# Proteins secreted by human adipose-derived mesenchymal stromal cell constructs into serum-free medium (rows 1–441 of 883)

Human adipose tissue-derived mesenchymal stromal cells were built into millimetre-scale living discs. Azide groups installed on cell-surface glycoproteins by metabolic glycoengineering let the cells be crosslinked through catalyst-free click chemistry with a complementary hyaluronan polymer. After 3 days of maturation, the discs were washed and kept for 24 h in serum-free medium. The cleared medium was then analysed to capture the proteins the cells release. The profile pools two sets of construct samples from the study.

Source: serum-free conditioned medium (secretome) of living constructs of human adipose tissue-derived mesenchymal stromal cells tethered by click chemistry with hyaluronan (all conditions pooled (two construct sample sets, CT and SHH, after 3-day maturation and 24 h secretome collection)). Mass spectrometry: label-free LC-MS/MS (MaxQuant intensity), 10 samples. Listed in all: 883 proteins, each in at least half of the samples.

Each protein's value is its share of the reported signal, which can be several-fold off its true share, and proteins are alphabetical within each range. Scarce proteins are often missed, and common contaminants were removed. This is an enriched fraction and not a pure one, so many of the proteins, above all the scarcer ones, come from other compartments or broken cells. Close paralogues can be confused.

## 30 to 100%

| symbol | protein |
| --- | --- |
| FN1 | Fibronectin |

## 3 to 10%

| gene name | protein |
| --- | --- |
| COL6A1 | Collagen alpha-1(VI) chain |
| MMP1 | Interstitial collagenase |
| POSTN | Periostin |

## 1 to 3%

| gene name | protein name |
| --- | --- |
| COL1A2 | Collagen alpha-2(I) chain |
| COL6A3 | Collagen alpha-3(VI) chain |
| MMP2 | 72 kDa type IV collagenase |
| SERPINE1 | Plasminogen activator inhibitor 1 |
| TGFBI | Transforming growth factor-beta-induced protein ig-h3 |
| TIMP1 | Metalloproteinase inhibitor 1 |
| VIM | Vimentin |

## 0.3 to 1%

| gene | description |
| --- | --- |
| ACTB/ACTG1 | Actin, cytoplasmic 1 |
| ACTN1 | Alpha-actinin-1 |
| ACTN4 | Alpha-actinin-4 |
| ALDOA | Fructose-bisphosphate aldolase A |
| ANGPTL4 | Angiopoietin-related protein 4 |
| ANXA2/ANXA2P2 | Annexin A2 |
| C1S | Complement C1s subcomponent |
| CALD1 | Caldesmon 1, isoform CRA_b |
| CEMIP | Cell migration-inducing and hyaluronan-binding protein |
| CHI3L1 | Chitinase-3-like protein 1 |
| COL1A1 | Collagen alpha-1(I) chain |
| COL3A1 | Collagen alpha-1(III) chain |
| COL5A1 | Collagen alpha-1(V) chain |
| DCN | Decorin |
| ENO1 | Alpha-enolase |
| FLNA | Filamin-A |
| FSTL1 | Follistatin-related protein 1 |
| IGFBP7 | Insulin-like growth factor-binding protein 7 |
| IL6 | Interleukin-6 |
| INHBA | Inhibin beta A chain |
| LAMA4 | Laminin subunit alpha-4 |
| LAMB1 | Laminin subunit beta-1 |
| LAMC1 | Laminin subunit gamma-1 |
| LDHA | L-lactate dehydrogenase A chain |
| LMNA | Prelamin-A/C |
| MARCKS | Myristoylated alanine-rich C-kinase substrate |
| MSN | Moesin |
| PCOLCE | Procollagen C-endopeptidase enhancer 1 |
| PDIA3 | Protein disulfide-isomerase A3 |
| PKM | Pyruvate kinase PKM |
| PPIB | Peptidyl-prolyl cis-trans isomerase B |
| QSOX1 | Sulfhydryl oxidase 1 |
| SERPINE2 |  |
| SPARC | SPARC |
| STC1 | Stanniocalcin-1 |
| TAGLN | Transgelin |
| THBS1 | Thrombospondin-1 |
| THBS2 | Thrombospondin-2 |
| TPI1 | Triosephosphate isomerase |
| VCAN | Versican core protein |
| YWHAZ | 14-3-3 protein zeta/delta |

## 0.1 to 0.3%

| symbol | description |
| --- | --- |
| AHSA1 | Activator of 90 kDa heat shock protein ATPase homolog 1 |
| ANPEP | Aminopeptidase N |
| B4GALT1 | Beta-1,4-galactosyltransferase 1 |
| BASP1 | Brain acid soluble protein 1 |
| BGN | Biglycan |
| C0IMJ3 | Periostin |
| C1R | Complement C1r subcomponent |
| CALR | Calreticulin |
| CALU | Calumenin |
| CCDC80 | Coiled-coil domain-containing protein 80 |
| CFL1 | Cofilin-1 |
| CLEC11A | C-type lectin domain family 11 member A |
| COL12A1 | Collagen alpha-1(XII) chain |
| COL5A2 | Collagen alpha-2(V) chain |
| COL6A2 | Collagen alpha-2(VI) chain |
| CTSB | Cathepsin B |
| ECM1 | Extracellular matrix protein 1 |
| EEF1A1/EEF1A1P5 | Elongation factor 1-alpha 1 |
| EMILIN1 | EMILIN-1 |
| FBLN1 | Fibulin-1 |
| FBN1 | Fibrillin-1 |
| FLNC | Filamin-C |
| GAPDH | Glyceraldehyde-3-phosphate dehydrogenase |
| GDI2 | Rab GDP dissociation inhibitor beta |
| H2AC20/H2AC18 | Histone H2A type 2-C |
| H2BC21/H2BC3/H2BC17/… | Histone H2B type 2-E |
| H4C1 | Histone H4 |
| HEL-S-273 | Epididymis secretory protein Li 273 |
| HSP90AA1 | Heat shock protein HSP 90-alpha |
| HSPA5 | Endoplasmic reticulum chaperone BiP |
| HSPA8 | Heat shock cognate 71 kDa protein |
| HSPG2 | Basement membrane-specific heparan sulfate proteoglycan core protein |
| IGFBP3 | Insulin-like growth factor-binding protein 3 |
| IGFBP5 | Insulin-like growth factor-binding protein 5 |
| IGFBP6 | Insulin-like growth factor-binding protein 6 |
| LDHB | L-lactate dehydrogenase B chain |
| LGALS3BP | Galectin-3-binding protein |
| LTBP1 | Latent-transforming growth factor beta-binding protein 1 |
| LUM | Lumican |
| MYH9 | Myosin-9 |
| NME2/NME2P1 | Nucleoside diphosphate kinase B |
| NUCB1 | Nucleobindin-1 |
| P4HB | Protein disulfide-isomerase |
| PDIA6 | Protein disulfide-isomerase A6 |
| PEBP1 | Phosphatidylethanolamine-binding protein 1 |
| PFN1 | Profilin-1 |
| PGAM1 | Phosphoglycerate mutase 1 |
| PLEC | Plectin |
| PLOD1 | Procollagen-lysine,2-oxoglutarate 5-dioxygenase 1 |
| PLS3 | Plastin-3 |
| PPIA | Peptidyl-prolyl cis-trans isomerase A |
| PRDX1 | Peroxiredoxin-1 |
| RCN1 | Reticulocalbin-1 |
| RCN3 | Reticulocalbin-3 |
| RPS27A | Ubiquitin-ribosomal protein eS31 fusion protein |
| SEMA7A | Semaphorin-7A |
| SERPINF1 | Pigment epithelium-derived factor |
| SERPINH1 | Serpin H1 |
| SPTAN1 | Spectrin alpha chain, non-erythrocytic 1 |
| TIMP2 | Metalloproteinase inhibitor 2 |
| TIMP3 | Metalloproteinase inhibitor 3 |
| TKT | Transketolase |
| TPM3 | Tropomyosin alpha-3 chain |
| TXN | Thioredoxin |
| VCL | Vinculin |
| YWHAB | 14-3-3 protein beta/alpha |
| YWHAE | 14-3-3 protein epsilon |
| YWHAG | 14-3-3 protein gamma |
| YWHAQ | 14-3-3 protein theta |

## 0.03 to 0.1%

| symbol | protein name |
| --- | --- |
| ABI3BP | Target of Nesh-SH3 |
| ACTC1/ACTA2/ACTA1/… | Actin, alpha cardiac muscle 1 |
| AEBP1 | Adipocyte enhancer-binding protein 1 |
| AHNAK | Neuroblast differentiation-associated protein AHNAK |
| ANXA1 | Annexin A1 |
| ANXA5 | Annexin A5 |
| ANXA6 | Annexin A6 |
| ARHGDIA | Rho GDP-dissociation inhibitor 1 |
| B4DVJ0 | Glucose-6-phosphate isomerase |
| BMP1 | Bone morphogenetic protein 1 |
| CALM1 | Calmodulin |
| CAP1 | Adenylyl cyclase-associated protein 1 |
| CAPZA1 | F-actin-capping protein subunit alpha-1 |
| CHST14 | Carbohydrate sulfotransferase 14 |
| CLIC4 | Chloride intracellular channel protein 4 |
| CLSTN1 | Calsyntenin-1 |
| CLU | Clusterin |
| COL1A1 |  |
| COL7A1 | Collagen alpha-1(VII) chain |
| COMP | Cartilage oligomeric matrix protein |
| COTL1 | Coactosin-like protein |
| CSRP1 | Cysteine and glycine-rich protein 1 |
| CTHRC1 | Collagen triple helix repeat-containing protein 1 |
| CTSD | Cathepsin D |
| CTSL | Procathepsin L |
| CTSZ | Cathepsin Z |
| EEF1B2 | Elongation factor 1-beta |
| EEF1G | Elongation factor 1-gamma |
| EEF2 | Elongation factor 2 |
| EFEMP1 | EGF-containing fibulin-like extracellular matrix protein 1 |
| ENO2 | Gamma-enolase |
| FLNB | Filamin-B |
| FSCN1 | Fascin |
| GDF15 | Growth/differentiation factor 15 |
| GDI1 | Rab GDP dissociation inhibitor alpha |
| GSN | Gelsolin |
| GSTO1 | Glutathione S-transferase omega-1 |
| GSTP1 | Glutathione S-transferase P |
| H2AZ2/H2AZ1 | Histone H2A.V |
| HAPLN1 | Hyaluronan and proteoglycan link protein 1 |
| HEXB | Beta-hexosaminidase subunit beta |
| HNRNPA1 | Heterogeneous nuclear ribonucleoprotein A1 |
| HNRNPA2B1 | Heterogeneous nuclear ribonucleoproteins A2/B1 |
| HSP90B1 | Endoplasmin |
| IGFBP4 | Insulin-like growth factor-binding protein 4 |
| IQGAP1 | Ras GTPase-activating-like protein IQGAP1 |
| LAMB2 | Laminin subunit beta-2 |
| LGALS1 | Galectin-1 |
| LGMN | Legumain |
| LOX | Protein-lysine 6-oxidase |
| LOXL2 | Lysyl oxidase homolog 2 |
| LRP1 | Prolow-density lipoprotein receptor-related protein 1 |
| LTBP2 | Latent-transforming growth factor beta-binding protein 2 |
| MAP1B | Microtubule-associated protein 1B |
| MDH1 | Malate dehydrogenase, cytoplasmic |
| MMP3 | Stromelysin-1 |
| MYL12A/MYL12B | Myosin regulatory light chain 12A |
| NCL | Nucleolin |
| NID1 | Nidogen-1 |
| NID2 | Nidogen-2 |
| NPM1 | Nucleophosmin |
| NRP1 | Neuropilin-1 |
| NUCB2 | Nucleobindin-2 |
| NUCKS1 | Nuclear ubiquitous casein and cyclin-dependent kinase substrate 1 |
| PGK1 | Phosphoglycerate kinase 1 |
| PLOD3 | Multifunctional procollagen lysine hydroxylase and glycosyltransferase LH3 |
| PRDX6 | Peroxiredoxin-6 |
| PSAP | Prosaposin |
| PTX3 | Pentraxin-related protein PTX3 |
| RPLP2 | Large ribosomal subunit protein P2 |
| RRBP1 | Ribosome-binding protein 1 |
| RSU1 | Ras suppressor protein 1 |
| RTN4 | Reticulon-4 |
| S100A11 | Protein S100-A11 |
| S100A4 | Protein S100-A4 |
| S100A6 | Protein S100-A6 |
| SDF4 | 45 kDa calcium-binding protein |
| SERPINB2 | Plasminogen activator inhibitor 2 |
| SERPINB6 | Serpin B6 |
| SERPING1 | Plasma protease C1 inhibitor |
| SPTBN1 | Spectrin beta chain, non-erythrocytic 1 |
| SRGN | Serglycin |
| TALDO1 | Transaldolase |
| TLN1 | Talin-1 |
| TNFAIP6 | Tumor necrosis factor-inducible gene 6 protein |
| TPM1 | Tropomyosin alpha-1 chain |
| TPM4 | Tropomyosin alpha-4 chain |
| TPT1 | Translationally-controlled tumor protein |
| TUBA1B | Tubulin alpha-1B chain |
| TXNDC5 | Thioredoxin domain-containing protein 5 |
| UBE2L3 | Ubiquitin-conjugating enzyme E2 L3 |
| VASN | Vasorin |
| VCP | Transitional endoplasmic reticulum ATPase |
| WDR1 | WD repeat-containing protein 1 |
| YBX1 | Y-box-binding protein 1 |

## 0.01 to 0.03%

| gene name | protein |
| --- | --- |
| ACTR3 | Actin-related protein 3 |
| AGRN | Agrin |
| AKAP12 | A-kinase anchor protein 12 |
| ALDOC | Fructose-bisphosphate aldolase C |
| APEX1 | DNA repair nuclease/redox regulator APEX1 |
| APP | Amyloid-beta precursor protein |
| ARCN1 | Coatomer subunit delta |
| ARF1/ARF3 | ADP-ribosylation factor 1 |
| ARPC1B | Actin-related protein 2/3 complex subunit 1B |
| ARPC2 | Actin-related protein 2/3 complex subunit 2 |
| ARPC5 | Actin-related protein 2/3 complex subunit 5 |
| B2M | Beta-2-microglobulin |
| C3 | Complement C3 |
| CANX | Calnexin |
| CAPG | Macrophage-capping protein |
| CAPZB | F-actin-capping protein subunit beta |
| CAST | Calpastatin |
| CD109 | CD109 antigen |
| CD44 | CD44 antigen |
| CD63 | CD63 antigen |
| CD81 | CD81 antigen |
| CDC37 | Hsp90 co-chaperone Cdc37 |
| CDH11 | Cadherin-11 |
| CDV3 | Protein CDV3 homolog |
| CFB | Complement factor B |
| CFL2 | Cofilin-2 |
| CKAP4 | Cytoskeleton-associated protein 4 |
| CLIC1 | Chloride intracellular channel protein 1 |
| CLTC | Clathrin heavy chain 1 |
| CNDP2 | Cytosolic non-specific dipeptidase |
| CNPY2 | Protein canopy homolog 2 |
| COL11A1 | Collagen alpha-1(XI) chain |
| COL15A1 | Collagen alpha-1(XV) chain |
| COL2A1 | Collagen alpha-1(II) chain |
| COL4A2 | Collagen alpha-2(IV) chain |
| COL5A3 | Collagen alpha-3(V) chain |
| COL8A1 | Collagen alpha-1(VIII) chain |
| COPB2 | Coatomer subunit beta' |
| COPG1 | Coatomer subunit gamma-1 |
| CORO1C | Coronin-1C |
| CPE | Carboxypeptidase E |
| CRABP2 | Cellular retinoic acid-binding protein 2 |
| CRLF1 | Cytokine receptor-like factor 1 |
| CTSA | Lysosomal protective protein |
| CYCS | Cytochrome c |
| DKK3 | Dickkopf-related protein 3 |
| DPP3 | Dipeptidyl peptidase 3 |
| DPYSL2 | Dihydropyrimidinase-related protein 2 |
| DSTN | Destrin |
| DYNC1I2 | Cytoplasmic dynein 1 intermediate chain 2 |
| EDIL3 | EGF-like repeat and discoidin I-like domain-containing protein 3 |
| EEF1D | Elongation factor 1-delta |
| EFEMP2 | EGF-containing fibulin-like extracellular matrix protein 2 |
| EIF4A1 | Eukaryotic initiation factor 4A-I |
| EIF4B | Eukaryotic translation initiation factor 4B |
| EIF5A/EIF5AL1/EIF5A2 | Eukaryotic translation initiation factor 5A-1 |
| ELN | Elastin |
| ENPP2 | Autotaxin |
| ERP29 | Endoplasmic reticulum resident protein 29 |
| FAP | Prolyl endopeptidase FAP |
| FBLN2 | Fibulin-2 |
| FHL1 | Four and a half LIM domains protein 1 |
| FKBP10 | Peptidyl-prolyl cis-trans isomerase FKBP10 |
| FKBP1A | Peptidyl-prolyl cis-trans isomerase FKBP1A |
| GANAB | Neutral alpha-glucosidase AB |
| GBE1 | 1,4-alpha-glucan-branching enzyme |
| GGH | Gamma-glutamyl hydrolase |
| GPC1 | Glypican-1 |
| GREM1 | Gremlin-1 |
| H2BC18 | Histone H2B type 2-F |
| H3C15/H3-3A/H3C1 | Histone H3.2 |
| HARS1 | Histidine--tRNA ligase, cytoplasmic |
| HDGF | Hepatoma-derived growth factor |
| HEL-S-103 | Heat shock 70 kDa protein 1A |
| HEXA | Beta-hexosaminidase subunit alpha |
| HMGA1 | High mobility group protein HMG-I/HMG-Y |
| HMGB1/HMGB1P1 | High mobility group protein B1 |
| HMGN1 | Non-histone chromosomal protein HMG-14 |
| HNRNPD | Heterogeneous nuclear ribonucleoprotein D0 |
| HNRNPU | Heterogeneous nuclear ribonucleoprotein U |
| HSP90AB1 | Heat shock protein HSP 90-beta |
| HSPA4 | Heat shock 70 kDa protein 4 |
| HTRA1 | Serine protease HTRA1 |
| HYDIN | Hydrocephalus-inducing protein homolog |
| IDH1 | Isocitrate dehydrogenase [NADP] cytoplasmic |
| IL11 | Interleukin-11 |
| ILF3 | Interleukin enhancer-binding factor 3 |
| ISLR | Immunoglobulin superfamily containing leucine-rich repeat protein |
| LAMA2 | Laminin subunit alpha-2 |
| MANF | Mesencephalic astrocyte-derived neurotrophic factor |
| MDH2 | Malate dehydrogenase, mitochondrial |
| MFAP4 | Microfibril-associated glycoprotein 4 |
| MFGE8 | Lactadherin |
| MMP10 | Stromelysin-2 |
| MRC2 | C-type mannose receptor 2 |
| MVP | Major vault protein |
| MXRA7 | Matrix-remodeling-associated protein 7 |
| MYDGF | Myeloid-derived growth factor |
| MYL6 | Myosin light polypeptide 6 |
| NNMT | Nicotinamide N-methyltransferase |
| NPEPPS | Puromycin-sensitive aminopeptidase |
| NT5E | 5'-nucleotidase |
| NUDC | Nuclear migration protein nudC |
| PAPPA | Pappalysin-1 |
| PCOLCE2 | Procollagen C-endopeptidase enhancer 2 |
| PDAP1 | 28 kDa heat- and acid-stable phosphoprotein |
| PDCD6IP | Programmed cell death 6-interacting protein |
| PDIA4 | Protein disulfide-isomerase A4 |
| PGD | 6-phosphogluconate dehydrogenase, decarboxylating |
| PGM1 | Phosphoglucomutase-1 |
| PLOD2 | Procollagen-lysine,2-oxoglutarate 5-dioxygenase 2 |
| PLTP | Phospholipid transfer protein |
| POSTN |  |
| PRDX2 | Peroxiredoxin-2 |
| PRDX4 | Peroxiredoxin-4 |
| PRG4 | Proteoglycan 4 |
| PRKCSH | Glucosidase 2 subunit beta |
| PSMA1 | Proteasome subunit alpha type-1 |
| PSMA7/PSMA8 | Proteasome subunit alpha type-7 |
| PSME1 | Proteasome activator complex subunit 1 |
| PTBP1 | Polypyrimidine tract-binding protein 1 |
| PTK7 | Inactive tyrosine-protein kinase 7 |
| PTMA | Prothymosin alpha |
| RACK1 | Small ribosomal subunit protein RACK1 |
| RAN | GTP-binding nuclear protein Ran |
| REXO2 | Oligoribonuclease, mitochondrial |
| SCUBE3 | Signal peptide, CUB and EGF-like domain-containing protein 3 |
| SDCBP | Syntenin-1 |
| SERBP1 | SERPINE1 mRNA-binding protein 1 |
| SOD1 | Superoxide dismutase [Cu-Zn] |
| SPOCK1 | Testican-1 |
| SPON2 | Spondin-2 |
| SUMO4 | Small ubiquitin-related modifier 4 |
| TAGLN2 | Transgelin-2 |
| TBCA | Tubulin-specific chaperone A |
| TFPI2 | Tissue factor pathway inhibitor 2 |
| TNC | Tenascin |
| TNFRSF11B | Tumor necrosis factor receptor superfamily member 11B |
| TPP1 | Tripeptidyl-peptidase 1 |
| TUBB | Tubulin beta chain |
| TXNRD1 | Thioredoxin reductase 1, cytoplasmic |
| UBA1 | Ubiquitin-like modifier-activating enzyme 1 |
| UBE2V2 | Ubiquitin-conjugating enzyme E2 variant 2 |
| UGDH | UDP-glucose 6-dehydrogenase |
| XRCC5 | X-ray repair cross-complementing protein 5 |
| YWHAH | 14-3-3 protein eta |

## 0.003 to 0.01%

| gene name | name |
| --- | --- |
| AKR1A1 | Aldo-keto reductase family 1 member A1 |
| AKR1B1 | Aldo-keto reductase family 1 member B1 |
| B4DL49 | Cathepsin B |
| BPNT1 | 3'(2'),5'-bisphosphate nucleotidase 1 |
| CCN2 | CCN family member 2 |
| CD248 | Endosialin |
| CMPK1 | UMP-CMP kinase |
| CPPED1 | Serine/threonine-protein phosphatase CPPED1 |
| CRK | Adapter molecule crk |
| CSPG4 | Chondroitin sulfate proteoglycan 4 |
| CSTB | Cystatin-B |
| CXCL8 | Interleukin-8 |
| DNAJB4 | DnaJ homolog subfamily B member 4 |
| DPYSL3 | Dihydropyrimidinase-related protein 3 |
| EHD2 | EH domain-containing protein 2 |
| EIF2S2 | Eukaryotic translation initiation factor 2 subunit 2 |
| EIF3J | Eukaryotic translation initiation factor 3 subunit J |
| ERO1A | ERO1-like protein alpha |
| FDPS | Farnesyl pyrophosphate synthase |
| FKBP2 | Peptidyl-prolyl cis-trans isomerase FKBP2 |
| FKBP3 | Peptidyl-prolyl cis-trans isomerase FKBP3 |
| FKBP9 | Peptidyl-prolyl cis-trans isomerase FKBP9 |
| GNS | N-acetylglucosamine-6-sulfatase |
| HAPLN3 | Hyaluronan and proteoglycan link protein 3 |
| HNRNPAB | Heterogeneous nuclear ribonucleoprotein A/B |
| HSPA13 | Heat shock 70 kDa protein 13 |
| HYOU1 | Hypoxia up-regulated protein 1 |
| ILF2 | Interleukin enhancer-binding factor 2 |
| IPO5 | Importin-5 |
| ITGB1 | Integrin beta-1 |
| KCTD12 | BTB/POZ domain-containing protein KCTD12 |
| KTN1 | Kinectin |
| LMNB2 | Lamin-B2 |
| LTA4H | Leukotriene A-4 hydrolase |
| LXN | Latexin |
| MANBA | Beta-mannosidase |
| MAP1A | Microtubule-associated protein 1A |
| MASP1 | Mannan-binding lectin serine protease 1 |
| MGAT1 | Alpha-1,3-mannosyl-glycoprotein 2-beta-N-acetylglucosaminyltransferase |
| MINPP1 | Multiple inositol polyphosphate phosphatase 1 |
| MTDH | Protein LYRIC |
| NBL1 | Neuroblastoma suppressor of tumorigenicity 1 |
| OAF | Out at first protein homolog |
| OLFML3 | Olfactomedin-like protein 3 |
| PARK7 | Parkinson disease protein 7 |
| PEPD | Xaa-Pro dipeptidase |
| PICALM | Phosphatidylinositol-binding clathrin assembly protein |
| PITPNA | Phosphatidylinositol transfer protein alpha isoform |
| PLBD2 | Putative phospholipase B-like 2 |
| PSMA3 | Proteasome subunit alpha type-3 |
| PSMA4 | Proteasome subunit alpha type-4 |
| PSMB1 | Proteasome subunit beta type-1 |
| PSMB5 | Proteasome subunit beta type-5 |
| PSMB7 | Proteasome subunit beta type-7 |
| PTGR1 | Prostaglandin reductase 1 |
| PXDN | Peroxidasin homolog |
| RBMX/RBMXL1 | RNA-binding motif protein, X chromosome |
| RNH1 | Ribonuclease inhibitor |
| RPLP1 | Large ribosomal subunit protein P1 |
| RPS3 | Small ribosomal subunit protein uS3 |
| S100A13 | Protein S100-A13 |
| SEC23A | Protein transport protein Sec23A |
| SERPINB1 | Leukocyte elastase inhibitor |
| SKP1 | S-phase kinase-associated protein 1 |
| SLC1A5 | Neutral amino acid transporter B(0) |
| STC2 | Stanniocalcin-2 |
| STMN1 | Stathmin |
| SUB1 | Activated RNA polymerase II transcriptional coactivator p15 |
| SYNCRIP | Heterogeneous nuclear ribonucleoprotein Q |
| TGOLN2 | Trans-Golgi network integral membrane protein 2 |
| THY1 | Thy-1 membrane glycoprotein |
| TMPO | Lamina-associated polypeptide 2, isoforms beta/gamma |
| TWF1 | Twinfilin-1 |
| UBE2V1 | Ubiquitin-conjugating enzyme E2 variant 1 |
| UCHL1 | Ubiquitin carboxyl-terminal hydrolase isozyme L1 |
| UGP2 | UTP--glucose-1-phosphate uridylyltransferase |
| VAT1 | Synaptic vesicle membrane protein VAT-1 homolog |
| WARS1 | Tryptophan--tRNA ligase, cytoplasmic |
| YBX3 | Y-box-binding protein 3 |

Fibronectin leads the list by a wide margin; periostin, collagen VI, collagens I and III, laminins, TGFBI and the proteases MMP1 and MMP2 with their inhibitor TIMP1 are also abundant, a typical stromal extracellular-matrix secretome. Secreted signalling proteins such as IL-6, ANGPTL4, stanniocalcin-1 and inhibin beta A are also prominent. Abundant intracellular proteins such as vimentin, actin, glycolytic enzymes and histones are present too, most likely released by cell turnover or lysis rather than secreted.